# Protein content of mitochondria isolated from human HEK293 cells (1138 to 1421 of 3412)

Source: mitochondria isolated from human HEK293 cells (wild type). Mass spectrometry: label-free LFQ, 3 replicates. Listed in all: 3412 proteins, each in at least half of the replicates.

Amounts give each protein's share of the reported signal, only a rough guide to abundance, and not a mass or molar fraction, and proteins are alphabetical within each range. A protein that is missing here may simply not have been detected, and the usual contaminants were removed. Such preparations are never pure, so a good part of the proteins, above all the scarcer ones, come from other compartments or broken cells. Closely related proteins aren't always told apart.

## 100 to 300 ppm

| gene | accession | protein name |
| --- | --- | --- |
| ABCE1 | P61221 | ATP-binding cassette sub-family E member 1 |
| ACAA1 | P09110 | 3-ketoacyl-CoA thiolase, peroxisomal |
| ACOX1 | Q15067 | Peroxisomal acyl-coenzyme A oxidase 1 |
| ALDH1A2 | O94788 | Retinal dehydrogenase 2 |
| ANK3 | Q12955 | Ankyrin-3 |
| ANXA5 | P08758 | Annexin A5 |
| BAIAP2 | Q9UQB8 | BAR/IMD domain-containing adapter protein 2 |
| BAIAP2L1 | Q9UHR4 | BAR/IMD domain-containing adapter protein 2-like 1 |
| BCAP29 | Q9UHQ4 | B-cell receptor-associated protein 29 |
| CDKAL1 | Q5VV42 | Threonylcarbamoyladenosine tRNA methylthiotransferase |
| CDS2 | O95674 | Phosphatidate cytidylyltransferase 2 |
| CHID1 | Q9BWS9 | Chitinase domain-containing protein 1 |
| CYFIP1 | Q7L576 | Cytoplasmic FMR1-interacting protein 1 |
| DDX39B | Q13838 | Spliceosome RNA helicase DDX39B |
| DEGS1 | O15121 | Sphingolipid delta(4)-desaturase DES1 |
| DHODH | Q02127 | Dihydroorotate dehydrogenase (quinone), mitochondrial |
| DNAJC10 | Q8IXB1 | DnaJ homolog subfamily C member 10 |
| DPM1 | O60762 | Dolichol-phosphate mannosyltransferase subunit 1 |
| EIF3I | Q13347 | Eukaryotic translation initiation factor 3 subunit I |
| EPS15L1 | Q9UBC2 | Epidermal growth factor receptor substrate 15-like 1 |
| GFM2 | Q969S9 | Ribosome-releasing factor 2, mitochondrial |
| GLB1 | P16278 | Beta-galactosidase |
| HAX1 | O00165 | HCLS1-associated protein X-1 |
| KRT18 | P05783 | Keratin, type I cytoskeletal 18 |
| L2HGDH | Q9H9P8 | L-2-hydroxyglutarate dehydrogenase, mitochondrial |
| LSM14A | Q8ND56 | Protein LSM14 homolog A |
| MAIP1 | Q8WWC4 | m-AAA protease-interacting protein 1, mitochondrial |
| MCCC1 | Q96RQ3 | Methylcrotonoyl-CoA carboxylase subunit alpha, mitochondrial |
| MOV10 | Q9HCE1 | Helicase MOV-10 |
| MRPL23 | Q16540 | Large ribosomal subunit protein uL23m |
| MRPL48 | Q96GC5 | Large ribosomal subunit protein mL48 |
| MRPS17 | Q9Y2R5 | Small ribosomal subunit protein uS17m |
| MYO19 | Q96H55 | Unconventional myosin-XIX |
| NAP1L1 | P55209 | Nucleosome assembly protein 1-like 1 |
| NARS2 | Q96I59 | Asparaginyl-tRNA synthetase |
| NCKAP1 | Q9Y2A7 | Nck-associated protein 1 |
| NDST1 | P52848 | Bifunctional heparan sulfate N-deacetylase/N-sulfotransferase 1 |
| NDUFB3 | O43676 | NADH dehydrogenase [ubiquinone] 1 beta subcomplex subunit 3 |
| P4HA2 | O15460 | Prolyl 4-hydroxylase subunit alpha-2 |
| PLBD2 | Q8NHP8 | Putative phospholipase B-like 2 |
| RAB18 | Q9NP72 | Ras-related protein Rab-18 |
| RALA | P11233 | Ras-related protein Ral-A |
| RBBP7 | Q16576 | Histone-binding protein RBBP7 |
| RIDA | P52758 | 2-iminobutanoate/2-iminopropanoate deaminase |
| RNASET2 | O00584 | Ribonuclease T2 |
| ROCK2 | O75116 | Rho-associated protein kinase 2 |
| RPS15A | P62244 | Small ribosomal subunit protein uS8 |
| RPS21 | P63220 | Small ribosomal subunit protein eS21 |
| SCAMP2 | O15127 | Secretory carrier-associated membrane protein 2 |
| SEC23B | Q15437 | Protein transport protein Sec23B |
| SLC1A3 | P43003 | Excitatory amino acid transporter 1 |
| SLC38A2 | Q96QD8 | Sodium-coupled neutral amino acid symporter 2 |
| ST13/ST13P5 | P50502 | Hsc70-interacting protein |
| SYNJ2BP | P57105 | Synaptojanin-2-binding protein |
| TMA7 | Q9Y2S6 | Translation machinery-associated protein 7 |
| TMEM30A | Q9NV96 | Cell cycle control protein 50A |
| TMX3 | Q96JJ7 | Protein disulfide-isomerase TMX3 |
| TOR1AIP1 | Q5JTV8 | Torsin-1A-interacting protein 1 |
| VPS35 | Q96QK1 | Vacuolar protein sorting-associated protein 35 |
| WDR6 | Q9NNW5 | tRNA (34-2'-O)-methyltransferase regulator WDR6 |

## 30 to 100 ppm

| symbol | accession | description |
| --- | --- | --- |
| ABCB1 | P08183 | ATP-dependent translocase ABCB1 |
| ABCF1 | Q8NE71 | ATP-binding cassette sub-family F member 1 |
| ABHD11 | Q8NFV4 | sn-1-specific diacylglycerol lipase ABHD11 |
| ABI1 | Q8IZP0 | Abl interactor 1 |
| ACAD11 | Q709F0 | Acyl-CoA dehydrogenase family member 11 |
| ACBD5 | Q5T8D3 | Acyl-CoA-binding domain-containing protein 5 |
| ACSF2 | Q96CM8 | Medium-chain acyl-CoA ligase ACSF2, mitochondrial |
| ACTR2 | P61160 | Actin-related protein 2 |
| ADGRL2 | O95490 | Adhesion G protein-coupled receptor L2 |
| ADSL | P30566 | Adenylosuccinate lyase |
| AGPAT5 | Q9NUQ2 | 1-acyl-sn-glycerol-3-phosphate acyltransferase epsilon |
| AIMP1 | Q12904 | Aminoacyl tRNA synthase complex-interacting multifunctional protein 1 |
| AKAP12 | Q02952 | A-kinase anchor protein 12 |
| AKR7A2 | O43488 | Aflatoxin B1 aldehyde reductase member 2 |
| ALG5 | Q9Y673 | Dolichyl-phosphate beta-glucosyltransferase |
| APEX1 | P27695 | DNA repair nuclease/redox regulator APEX1 |
| APOOL | Q6UXV4 | MICOS complex subunit MIC27 |
| ARF6 | P62330 | ADP-ribosylation factor 6 |
| ARHGEF2 | Q92974 | Rho guanine nucleotide exchange factor 2 |
| ARPC3 | O15145 | Actin-related protein 2/3 complex subunit 3 |
| ATAD3B | Q5T9A4 | ATPase family AAA domain-containing protein 3B |
| ATP11C | Q8NB49 | Phospholipid-transporting ATPase IG |
| ATP6AP1 | Q15904 | V-type proton ATPase subunit S1 |
| ATP6AP2 | O75787 | Renin receptor |
| ATP6V1E1 | P36543 | V-type proton ATPase subunit E 1 |
| B4GAT1 | O43505 | Beta-1,4-glucuronyltransferase 1 |
| BAG2 | O95816 | BAG family molecular chaperone regulator 2 |
| BCKDHB | P21953 | 2-oxoisovalerate dehydrogenase subunit beta, mitochondrial |
| C8orf82 | Q6P1X6 | UPF0598 protein C8orf82 |
| CADM4 | Q8NFZ8 | Cell adhesion molecule 4 |
| CAND1 | Q86VP6 | Cullin-associated NEDD8-dissociated protein 1 |
| CAVIN1 | Q6NZI2 | Caveolae-associated protein 1 |
| CD44 | P16070 | CD44 antigen |
| CD46 | P15529 | Membrane cofactor protein |
| CD47 | Q08722 | Leukocyte surface antigen CD47 |
| CD81 | P60033 | CD81 antigen |
| CDC42BPA | Q5VT25 | Serine/threonine-protein kinase MRCK alpha |
| CEP55 | Q53EZ4 | Centrosomal protein of 55 kDa |
| CHCHD2/CHCHD2P9 | Q9Y6H1 | Coiled-coil-helix-coiled-coil-helix domain-containing protein 2 |
| CHORDC1 | Q9UHD1 | Cysteine and histidine-rich domain-containing protein 1 |
| CLINT1 | Q14677 | Clathrin interactor 1 |
| CLPTM1 | O96005 | Putative lipid scramblase CLPTM1 |
| CNN3 | Q15417 | Calponin-3 |
| COA4 | Q9NYJ1 | Cytochrome c oxidase assembly factor 4 homolog, mitochondrial |
| COPS3 | Q9UNS2 | COP9 signalosome complex subunit 3 |
| COQ8B | Q96D53 | Atypical kinase COQ8B, mitochondrial |
| COX7A2 | P14406 | Cytochrome c oxidase subunit 7A2, mitochondrial |
| CRTAP | O75718 | Cartilage-associated protein |
| CSDE1 | O75534 | Cold shock domain-containing protein E1 |
| CTPS1 | P17812 | CTP synthase 1 |
| CTSZ | Q9UBR2 | Cathepsin Z |
| DCTN2 | Q13561 | Dynactin subunit 2 |
| DDAH1 | O94760 | N(G),N(G)-dimethylarginine dimethylaminohydrolase 1 |
| DDX21 | Q9NR30 | Nucleolar RNA helicase 2 |
| DHRS4/DHRS4L2 | Q9BTZ2 | Dehydrogenase/reductase SDR family member 4 |
| DHRS7 | Q9Y394 | Dehydrogenase/reductase SDR family member 7 |
| DNAJA1 | P31689 | DnaJ homolog subfamily A member 1 |
| DNAJB12 | Q9NXW2 | DnaJ homolog subfamily B member 12 |
| DNAJC9 | Q8WXX5 | DnaJ homolog subfamily C member 9 |
| DOCK7 | Q96N67 | Dedicator of cytokinesis protein 7 |
| DPYSL2 | Q16555 | Dihydropyrimidinase-related protein 2 |
| DST | Q03001 | Dystonin |
| DTNA | Q9Y4J8 | Dystrobrevin alpha |
| EEF1E1 | O43324 | Eukaryotic translation elongation factor 1 epsilon-1 |
| EFNB2 | P52799 | Ephrin-B2 |
| EIF2S3/EIF2S3B | P41091 | Eukaryotic translation initiation factor 2 subunit 3 |
| EIF3B | P55884 | Eukaryotic translation initiation factor 3 subunit B |
| EIF3E | P60228 | Eukaryotic translation initiation factor 3 subunit E |
| ELMOD2 | Q8IZ81 | ELMO domain-containing protein 2 |
| ELOC | Q15369 | Elongin-C |
| EMC3 | Q9P0I2 | ER membrane protein complex subunit 3 |
| ERAL1 | O75616 | GTPase Era, mitochondrial |
| ERGIC1 | Q969X5 | Endoplasmic reticulum-Golgi intermediate compartment protein 1 |
| ERLIN1 | O75477 | Erlin-1 |
| ERMP1 | Q7Z2K6 | Endoplasmic reticulum metallopeptidase 1 |
| FARSB | Q9NSD9 | Phenylalanine--tRNA ligase beta subunit |
| FERMT2 | Q96AC1 | Fermitin family homolog 2 |
| FHL1 | Q13642 | Four and a half LIM domains protein 1 |
| FKBP1A | P62942 | Peptidyl-prolyl cis-trans isomerase FKBP1A |
| FMC1/LUC7L2 | Q96HJ9 | Protein FMC1 homolog |
| FUS | P35637 | RNA-binding protein FUS |
| FXR2 | P51116 | RNA-binding protein FXR2 |
| GCAT | O75600 | 2-amino-3-ketobutyrate coenzyme A ligase, mitochondrial |
| GM2A | P17900 | Ganglioside GM2 activator |
| GPX1 | P07203 | Glutathione peroxidase 1 |
| HACL1 | Q9UJ83 | 2-hydroxyacyl-CoA lyase 1 |
| HARS1 | P12081 | Histidine--tRNA ligase, cytoplasmic |
| HIP1R | O75146 | Huntingtin-interacting protein 1-related protein |
| HNRNPAB | Q99729 | Heterogeneous nuclear ribonucleoprotein A/B |
| HSCB | Q8IWL3 | Iron-sulfur cluster co-chaperone protein HscB |
| HTATIP2 | Q9BUP3 | Protein HTATIP2 |
| HTRA2 | O43464 | Serine protease HTRA2, mitochondrial |
| IGF2R | P11717 | Cation-independent mannose-6-phosphate receptor |
| IMPDH2 | P12268 | Inosine-5'-monophosphate dehydrogenase 2 |
| INSR | P06213 | Insulin receptor |
| ISCA1 | Q9BUE6 | Iron-sulfur cluster assembly 1 homolog, mitochondrial |
| ISCU | Q9H1K1 | Iron-sulfur cluster assembly enzyme ISCU |
| KHDRBS1 | Q07666 | KH domain-containing, RNA-binding, signal transduction-associated protein 1 |
| KLC1 | Q07866 | Kinesin light chain 1 |
| KYAT3 | Q6YP21 | Kynurenine--oxoglutarate transaminase 3 |
| LACTB2 | Q53H82 | Endoribonuclease LACTB2 |
| LIPA | P38571 | Lysosomal acid lipase/cholesteryl ester hydrolase |
| LSG1 | Q9H089 | Large subunit GTPase 1 homolog |
| LYN | P07948 | Tyrosine-protein kinase Lyn |
| MALSU1 | Q96EH3 | Mitochondrial assembly of ribosomal large subunit protein 1 |
| MAN2A1 | Q16706 | Alpha-mannosidase 2 |
| MAP1B | P46821 | Microtubule-associated protein 1B |
| MAP4 | P27816 | Microtubule-associated protein 4 |
| MBLAC2 | Q68D91 | Acyl-coenzyme A thioesterase MBLAC2 |
| MCU | Q8NE86 | Calcium uniporter protein, mitochondrial |
| MDH1 | P40925 | Malate dehydrogenase, cytoplasmic |
| MGAT2 | Q10469 | Alpha-1,6-mannosyl-glycoprotein 2-beta-N-acetylglucosaminyltransferase |
| MICOS13 | Q5XKP0 | MICOS complex subunit MIC13 |
| MICU2 | Q8IYU8 | Calcium uptake protein 2, mitochondrial |
| MKI67 | P46013 | Proliferation marker protein Ki-67 |
| MPP1 | Q00013 | 55 kDa erythrocyte membrane protein |
| MRE11 | P49959 | Double-strand break repair protein MRE11 |
| MRPL18 | Q9H0U6 | Large ribosomal subunit protein uL18m |
| MRPL2 | Q5T653 | Large ribosomal subunit protein uL2m |
| MRPL20 | Q9BYC9 | Large ribosomal subunit protein bL20m |
| MRPL22 | Q9NWU5 | Large ribosomal subunit protein uL22m |
| MRPL34 | Q9BQ48 | Large ribosomal subunit protein bL34m |
| MRPL35 | Q9NZE8 | Large ribosomal subunit protein bL35m |
| MRPL51 | Q4U2R6 | Large ribosomal subunit protein mL51 |
| MRPL54 | Q6P161 | Large ribosomal subunit protein mL54 |
| MRPS10 | P82664 | Small ribosomal subunit protein uS10m |
| MRPS12 | O15235 | Small ribosomal subunit protein uS12m |
| MT-ND4 | P03905 | NADH-ubiquinone oxidoreductase chain 4 |
| MTO1 | Q9Y2Z2 | 5-taurinomethyluridine-[tRNA] synthase subunit MTO1, mitochondrial |
| MTX3 | Q5HYI7 | Metaxin-3 |
| MYDGF | Q969H8 | Myeloid-derived growth factor |
| NACA | Q13765 | Nascent polypeptide-associated complex subunit alpha |
| NCR3LG1 | Q68D85 | Natural cytotoxicity triggering receptor 3 ligand 1 |
| NCSTN | Q92542 | Nicastrin |
| NDRG1 | Q92597 | Protein NDRG1 |
| NDUFB1 | O75438 | NADH dehydrogenase [ubiquinone] 1 beta subcomplex subunit 1 |
| NDUFB4 | O95168 | NADH dehydrogenase [ubiquinone] 1 beta subcomplex subunit 4 |
| NDUFB8 | O95169 | NADH dehydrogenase [ubiquinone] 1 beta subcomplex subunit 8, mitochondrial |
| NFU1 | Q9UMS0 | NFU1 iron-sulfur cluster scaffold homolog, mitochondrial |
| NHERF1 | O14745 | Na(+)/H(+) exchange regulatory cofactor NHE-RF1 |
| NPC1 | O15118 | NPC intracellular cholesterol transporter 1 |
| NSUN4 | Q96CB9 | 5-cytosine rRNA methyltransferase NSUN4 |
| NTPCR | Q9BSD7 | Cancer-related nucleoside-triphosphatase |
| NUP35 | Q8NFH5 | Nucleoporin NUP35 |
| OXNAD1 | Q96HP4 | Oxidoreductase NAD-binding domain-containing protein 1 |
| PARD3 | Q8TEW0 | Partitioning defective 3 homolog |
| PCNA | P12004 | Proliferating cell nuclear antigen |
| PDE12 | Q6L8Q7 | 2',5'-phosphodiesterase 12 |
| PFKP | Q01813 | ATP-dependent 6-phosphofructokinase, platelet type |
| PI4KA | P42356 | Phosphatidylinositol 4-kinase alpha |
| PIP4K2A | P48426 | Phosphatidylinositol 5-phosphate 4-kinase type-2 alpha |
| POFUT1 | Q9H488 | GDP-fucose protein O-fucosyltransferase 1 |
| POLG | P54098 | DNA polymerase subunit gamma-1 |
| POMGNT1 | Q8WZA1 | Protein O-linked-mannose beta-1,2-N-acetylglucosaminyltransferase 1 |
| PPP1R12A | O14974 | Protein phosphatase 1 regulatory subunit 12A |
| PRKAR2A | P13861 | cAMP-dependent protein kinase type II-alpha regulatory subunit |
| PRORP | O15091 | Mitochondrial ribonuclease P catalytic subunit |
| PSMA5 | P28066 | Proteasome subunit alpha type-5 |
| PSMD9 | O00233 | 26S proteasome non-ATPase regulatory subunit 9 |
| PTCD1 | O75127 | Pentatricopeptide repeat-containing protein 1, mitochondrial |
| PTPRG | P23470 | Receptor-type tyrosine-protein phosphatase gamma |
| QRSL1 | Q9H0R6 | Glutamyl-tRNA(Gln) amidotransferase subunit A, mitochondrial |
| RAB11FIP1 | Q6WKZ4 | Rab11 family-interacting protein 1 |
| RAB23 | Q9ULC3 | Ras-related protein Rab-23 |
| RAB5A | P20339 | Ras-related protein Rab-5A |
| RAB9A | P51151 | Ras-related protein Rab-9A |
| RAP2B | P61225 | Ras-related protein Rap-2b |
| RCC1 | P18754 | Regulator of chromosome condensation |
| RDH13 | Q8NBN7 | Retinol dehydrogenase 13 |
| RHOG | P84095 | Rho-related GTP-binding protein RhoG |
| RMDN1 | Q96DB5 | Regulator of microtubule dynamics protein 1 |
| RP2 | O75695 | Protein XRP2 |
| RPL34 | P49207 | Large ribosomal subunit protein eL34 |
| RPL9 | P32969 | Large ribosomal subunit protein uL6 |
| RPS28 | P62857 | Small ribosomal subunit protein eS28 |
| RPUSD3 | Q6P087 | Mitochondrial mRNA pseudouridine synthase RPUSD3 |
| RTN4IP1 | Q8WWV3 | NAD(P)H oxidoreductase RTN4IP1, mitochondrial |
| RUVBL1 | Q9Y265 | RuvB-like 1 |
| SARM1 | Q6SZW1 | NAD(+) hydrolase SARM1 |
| SCFD1 | Q8WVM8 | Sec1 family domain-containing protein 1 |
| SDC1 | P18827 | Syndecan-1 |
| SDF2L1 | Q9HCN8 | Stromal cell-derived factor 2-like protein 1 |
| SDR39U1 | Q9NRG7 | Epimerase family protein SDR39U1 |
| SFXN4 | Q6P4A7 | Sideroflexin-4 |
| SIGMAR1 | Q99720 | Sigma non-opioid intracellular receptor 1 |
| SLC1A4 | P43007 | Neutral amino acid transporter A |
| SLC25A12 | O75746 | Electrogenic aspartate/glutamate antiporter SLC25A12, mitochondrial |
| SLC30A1 | Q9Y6M5 | Proton-coupled zinc antiporter SLC30A1 |
| SLC30A9 | Q6PML9 | Proton-coupled zinc antiporter SLC30A9, mitochondrial |
| SLC39A10 | Q9ULF5 | Zinc transporter ZIP10 |
| SLC39A6 | Q13433 | Zinc transporter ZIP6 |
| SLMAP | Q14BN4 | Sarcolemmal membrane-associated protein |
| SMC4 | Q9NTJ3 | Structural maintenance of chromosomes protein 4 |
| SNX2 | O60749 | Sorting nexin-2 |
| SNX3 | O60493 | Sorting nexin-3 |
| STK26 | Q9P289 | Serine/threonine-protein kinase 26 |
| STX18 | Q9P2W9 | Syntaxin-18 |
| SUMF2 | Q8NBJ7 | Inactive C-alpha-formylglycine-generating enzyme 2 |
| SUMO1/SUMO1P1 | P63165 | Small ubiquitin-related modifier 1 |
| SURF4 | O15260 | Surfeit locus protein 4 |
| SYPL1 | Q16563 | Synaptophysin-like protein 1 |
| TBC1D10B | Q4KMP7 | TBC1 domain family member 10B |
| THEM6 | Q8WUY1 | Protein THEM6 |
| TIMM17B | O60830 | Mitochondrial import inner membrane translocase subunit Tim17-B |
| TIMM21 | Q9BVV7 | Mitochondrial import inner membrane translocase subunit Tim21 |
| TJP2 | Q9UDY2 | Tight junction protein 2 |
| TMED1 | Q13445 | Transmembrane emp24 domain-containing protein 1 |
| TMEM106B | Q9NUM4 | Transmembrane protein 106B |
| TMEM109 | Q9BVC6 | Voltage-gated monoatomic cation channel TMEM109 |
| TMEM65 | Q6PI78 | Transmembrane protein 65 |
| TMT1A | Q9H8H3 | Thiol S-methyltransferase TMT1A |
| TNPO3 | Q9Y5L0 | Transportin-3 |
| TOP1 | P11387 | DNA topoisomerase 1 |
| TPP1 | O14773 | Tripeptidyl-peptidase 1 |
| TPT1 | P13693 | Translationally-controlled tumor protein |
| TRIAP1 | O43715 | TP53-regulated inhibitor of apoptosis 1 |
| UBE2G2 | P60604 | Ubiquitin-conjugating enzyme E2 G2 |
| UBE2L3/UBE2L5 | P68036 | Ubiquitin-conjugating enzyme E2 L3 |
| UBE2M | P61081 | NEDD8-conjugating enzyme Ubc12 |
| VPS13A | Q96RL7 | Intermembrane lipid transfer protein VPS13A |
| YBX3 | P16989 | Y-box-binding protein 3 |
| YWHAG | P61981 | 14-3-3 protein gamma |
| YWHAH | Q04917 | 14-3-3 protein eta |
| ZFPL1 | O95159 | Zinc finger protein-like 1 |